Interferon-beta (100 U) versus vehicle in primary human CD4 T cells, final time point

Primary human CD4 T cells were exposed to 100 U of interferon-beta or to vehicle and sampled at the last of seven time points. Type I interferon activates JAK–STAT signalling through the IFNAR receptor, which induces antiviral and immunomodulatory interferon-stimulated genes. Whole-cell protein levels were compared by label-free mass spectrometry.

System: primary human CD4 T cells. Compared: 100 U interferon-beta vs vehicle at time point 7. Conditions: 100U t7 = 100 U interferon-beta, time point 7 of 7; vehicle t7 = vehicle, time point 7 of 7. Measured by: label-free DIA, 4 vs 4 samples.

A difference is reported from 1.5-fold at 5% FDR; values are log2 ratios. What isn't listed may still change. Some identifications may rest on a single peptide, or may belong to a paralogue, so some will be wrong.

Of 7704 proteins compared, 105 were higher and 7 lower in “100U t7” than in “vehicle t7”.

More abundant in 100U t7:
• IFI44, Interferon-induced protein 44 — +5.0, 4/4 agree
• MX2, Interferon-induced GTP-binding protein Mx2 — +4.9, 4/4 agree
• MX1, Interferon-induced GTP-binding protein Mx1 — +4.4, 4/4 agree
• ISG15, Ubiquitin-like protein ISG15 — +4.2, 4/4 agree
• OAS1, 2'-5'-oligoadenylate synthase 1 — +3.8, 4/4 agree
• USP18, Ubl carboxyl-terminal hydrolase 18 — +3.4, 4/4 agree
• OASL, 2'-5'-oligoadenylate synthase-like protein — +3.3, 4/4 agree
• IFIT2, Interferon-induced protein with tetratricopeptide repeats 2 — +3.3, 4/4 agree
• HERC5, E3 ISG15--protein ligase HERC5 — +3.3, 4/4 agree
• HELZ2, 3'-5' exoribonuclease HELZ2 — +3.2, 4/4 agree
• CMPK2, UMP-CMP kinase 2, mitochondrial — +3.0, 4/4 agree
• IRF7, Interferon regulatory factor 7 — +2.9, 4/4 agree
• NT5C3A, Cytosolic 5'-nucleotidase 3A — +2.5, 4/4 agree
• IFIH1, Interferon-induced helicase C domain-containing protein 1 — +2.4, 4/4 agree
• EPSTI1, Epithelial-stromal interaction protein 1 — +2.3, 4/4 agree
• LAG3, Lymphocyte activation gene 3 protein — +2.2, 4/4 agree
• DDX60L, Probable ATP-dependent RNA helicase DDX60-like — +2.2, 4/4 agree
• RIGI, Antiviral innate immune response receptor RIG-I — +2.1, 4/4 agree
• ISG20, Interferon-stimulated gene 20 kDa protein — +2.1, 4/4 agree
• OAS3, 2'-5'-oligoadenylate synthase 3 — +2.1, 4/4 agree
• IFIT5, Interferon-induced protein with tetratricopeptide repeats 5 — +2.0, 4/4 agree
• HSH2D, Hematopoietic SH2 domain-containing protein — +2.0, 4/4 agree
• LGALS9, Galectin-9 — +2.0, 4/4 agree
• ECE1, Endothelin-converting enzyme 1 — +2.0, 4/4 agree
• DDX60, Probable ATP-dependent RNA helicase DDX60 — +1.9, 4/4 agree
• CHST12, Carbohydrate sulfotransferase 12 — +1.9, 4/4 agree
• RILP, Rab-interacting lysosomal protein — +1.9, 4/4 agree
• TRANK1, TPR and ankyrin repeat-containing protein 1 — +1.9, 4/4 agree
• CCR1, C-C chemokine receptor type 1 — +1.9, 4/4 agree
• PHF11, PHD finger protein 11 — +1.8, 4/4 agree
• SPATS2L, SPATS2-like protein — +1.8, 4/4 agree
• PLSCR1, Phospholipid scramblase 1 — +1.8, 4/4 agree
• DHX58, ATP-dependent RNA helicase DHX58 — +1.8, 4/4 agree
• EIF2AK2, Interferon-induced, double-stranded RNA-activated protein kinase — +1.7, 4/4 agree
• GNB4, Guanine nucleotide-binding protein subunit beta-4 — +1.6, 4/4 agree
• GCH1, GTP cyclohydrolase 1 — +1.6, 4/4 agree
• OAS2, 2'-5'-oligoadenylate synthase 2 — +1.6, 4/4 agree
• XAF1, XIAP-associated factor 1 — +1.6, 4/4 agree
• TDRD7, Tudor domain-containing protein 7 — +1.5, 4/4 agree
• STAT2, Signal transducer and activator of transcription 2 — +1.5, 4/4 agree
• SAMD9L, Sterile alpha motif domain-containing protein 9-like — +1.5, 4/4 agree
• FCHSD2, F-BAR and double SH3 domains protein 2 — +1.4, 4/4 agree
• RGS1, Regulator of G-protein signaling 1 — +1.4, 4/4 agree
• NUB1, NEDD8 ultimate buster 1 — +1.4, 4/4 agree
• PARP10, Protein mono-ADP-ribosyltransferase PARP10 — +1.3, 4/4 agree
• PARP12, Protein mono-ADP-ribosyltransferase PARP12 — +1.3, 4/4 agree
• BST2, Bone marrow stromal antigen 2 — +1.3, 4/4 agree
• TNFSF10, Tumor necrosis factor ligand superfamily member 10 — +1.3, 4/4 agree
• SCARB2, Lysosome membrane protein 2 — +1.3, 4/4 agree
• ZCCHC2, Zinc finger CCHC domain-containing protein 2 — +1.2, 4/4 agree
• TRAFD1, TRAF-type zinc finger domain-containing protein 1 — +1.2, 4/4 agree
• SAMD9, Sterile alpha motif domain-containing protein 9 — +1.2, 4/4 agree
• ENDOD1, Endonuclease domain-containing 1 protein — +1.2, 4/4 agree
• UBE2L6, Ubiquitin/ISG15-conjugating enzyme E2 L6 — +1.2, 4/4 agree
• NADK, NAD kinase — +1.2, 4/4 agree
• N4BP1, NEDD4-binding protein 1 — +1.2, 4/4 agree
• PPM1K, Protein phosphatase Mn(2+)-dependent 1K — +1.1, 4/4 agree
• TYMP, Thymidine phosphorylase — +1.1, 4/4 agree
• IRF9, Interferon regulatory factor 9 — +1.1, 4/4 agree
• APOL1, Apolipoprotein L1 — +1.1, 4/4 agree
• TRIM22, E3 ubiquitin-protein ligase TRIM22 — +1.1, 4/4 agree
• SP110, Sp110 nuclear body protein — +1.1, 4/4 agree
• LGALS3BP, Galectin-3-binding protein — +1.1, 4/4 agree
• UNC93B1, Protein unc-93 homolog B1 — +1.0, 4/4 agree
• CLEC2B, C-type lectin domain family 2 member B — +1.0, 4/4 agree
• LPIN2, Phosphatidate phosphatase LPIN2 — +1.0, 4/4 agree
• PML, Protein PML — +1.0, 4/4 agree
• MOV10, Helicase MOV-10 — +1.0, 4/4 agree
• TRIM25, E3 ubiquitin/ISG15 ligase TRIM25 — +1.0, 4/4 agree
• ANKIB1, Ankyrin repeat and IBR domain-containing protein 1 — +0.9, 4/4 agree
• SP100, Nuclear autoantigen Sp-100 — +0.9, 4/4 agree
• AZI2, 5-azacytidine-induced protein 2 — +0.9, 4/4 agree
• DAPP1, Dual adapter for phosphotyrosine and 3-phosphotyrosine and 3-phosphoinositide — +0.9, 4/4 agree
• TRIM14, Tripartite motif-containing protein 14 — +0.9, 4/4 agree
• TRIM21, E3 ubiquitin-protein ligase TRIM21 — +0.9, 4/4 agree
• LAP3, Cytosol aminopeptidase — +0.9, 4/4 agree
• ST6GAL1, Beta-galactoside alpha-2,6-sialyltransferase 1 — +0.9, 4/4 agree
• PI4K2B, Phosphatidylinositol 4-kinase type 2-beta — +0.9, 4/4 agree
• FBXO6, F-box only protein 6 — +0.9, 4/4 agree
• SP140L, Nuclear body protein SP140-like protein — +0.9, 4/4 agree
• CCR7, C-C chemokine receptor type 7 — +0.8, 4/4 agree
• SP140, Nuclear body protein SP140 — +0.8, 4/4 agree
• TRIM38, E3 ubiquitin-protein ligase TRIM38 — +0.8, 4/4 agree
• TNK2, Activated CDC42 kinase 1 — +0.8, 4/4 agree
• CD38, ADP-ribosyl cyclase/cyclic ADP-ribose hydrolase 1 — +0.8, 4/4 agree
• IFI35, Interferon-induced 35 kDa protein — +0.8, 4/4 agree
• GTPBP2, GTP-binding protein 2 — +0.8, 4/4 agree
• CNP, 2',3'-cyclic-nucleotide 3'-phosphodiesterase — +0.8, 4/4 agree
• DTX3L, E3 ubiquitin-protein ligase DTX3L — +0.8, 4/4 agree
• PARP9, Protein mono-ADP-ribosyltransferase PARP9 — +0.8, 4/4 agree
• ZNFX1, NFX1-type zinc finger-containing protein 1 — +0.7, 4/4 agree
• RBCK1, RanBP-type and C3HC4-type zinc finger-containing protein 1 — +0.7, 4/4 agree
• PNPT1, Polyribonucleotide nucleotidyltransferase 1, mitochondrial — +0.7, 4/4 agree
• FHL3, Four and a half LIM domains protein 3 — +0.7, 4/4 agree
• TXNIP, Thioredoxin-interacting protein — +0.7, 4/4 agree
• WARS1, Tryptophan--tRNA ligase, cytoplasmic — +0.7, 4/4 agree
• IRF5, Interferon regulatory factor 5 — +0.6, 4/4 agree
• NMI, N-myc-interactor — +0.6, 4/4 agree
• NAPA, Alpha-soluble NSF attachment protein — +0.6, 4/4 agree
• TBC1D1, TBC1 domain family member 1 — +0.6, 4/4 agree
• NCF2, Neutrophil cytosol factor 2 — +0.6, 4/4 agree

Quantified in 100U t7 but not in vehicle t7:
• IFIT1, Antiviral innate immune response effector IFIT1 — 4/4 replicates
• IFIT3, Interferon-induced protein with tetratricopeptide repeats 3 — 4/4 replicates
• IFI44L, Interferon-induced protein 44-like — 4/4 replicates
• BCL2L14, Apoptosis facilitator Bcl-2-like protein 14 — 4/4 replicates

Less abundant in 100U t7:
• CYREN, Cell cycle regulator of non-homologous end joining — -1.2, 4/4 agree
• MCM10, Protein MCM10 homolog — -1.1, 4/4 agree
• SORL1, Sortilin-related receptor — -1.0, 4/4 agree
• RAB20, Ras-related protein Rab-20 — -0.9, 4/4 agree
• FBXO46, F-box only protein 46 — -0.8, 4/4 agree
• C12orf57, Protein C10 — -0.8, 4/4 agree
• CENPF, Centromere protein F — -0.6, 4/4 agree

Interferon-stimulated proteins rise strongly by this time point: IFI44, MX2, MX1 and ISG15 increase roughly 19- to 33-fold. IFIT1, IFIT3 and IFI44L were detected only in treated cells. The inhibitory receptor LAG3 and galectin-9 also increase, while a few cell-cycle proteins such as MCM10 and CENPF fall modestly.